## Gallus gallus PAFAH1B1 (Lissencephaly-1 homolog)

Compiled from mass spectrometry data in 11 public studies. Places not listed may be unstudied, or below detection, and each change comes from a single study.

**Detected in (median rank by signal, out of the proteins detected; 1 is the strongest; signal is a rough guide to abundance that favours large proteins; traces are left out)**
  brain: no. 360 of 6300 (1 study)
  bursa of Fabricius (Gallus gallus with Reticuloendotheliosis virus): no. 450 of 5600 (1 study)
  DF-1 cells (Gallus gallus with Infectious bursal disease virus): no. 610 of 2900 (1 study)
  upper beak epithelium: no. 460 of 1500 (1 study)
  DF-1 cells: no. 660 of 2800 (1 study)
  egg tooth: no. 500 of 1400 (1 study)
  breast muscle: no. 560 of 1300 (1 study)
  embryonic fibroblasts: no. 790 of 2300 (1 study)
  skeletal muscle: no. 540 of 1000 (1 study)
  DT40 cells: no. 1200 of 5100 (2 studies, 710 to 1800)
  liver: no. 1100 of 3300 (2 studies, 630 to 1600)
  midbrain: no. 1900 of 5800 (1 study)

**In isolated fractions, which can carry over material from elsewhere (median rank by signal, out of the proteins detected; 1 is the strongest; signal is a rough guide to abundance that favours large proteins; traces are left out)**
  DT40 cells, chromatin: no. 1200 of 5700 (1 study)

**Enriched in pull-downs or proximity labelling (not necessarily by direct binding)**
  anti-GFP pull-down of PCM1-GFP vs IgG control pull-down [pull-downs of centriolar satellites from sucrose gradient fractions of chicken DT40 cells expressing PCM1-GFP]: quantified only in anti-GFP PCM1 (n=5)
  anti-GFP pull-down of PCM1-GFP vs IgG control pull-down, in STIL knockout cells [pull-downs of centriolar satellites from sucrose gradient fractions of chicken STIL knockout DT40 cells expressing PCM1-GFP]: quantified only in anti-GFP PCM1 (n=4)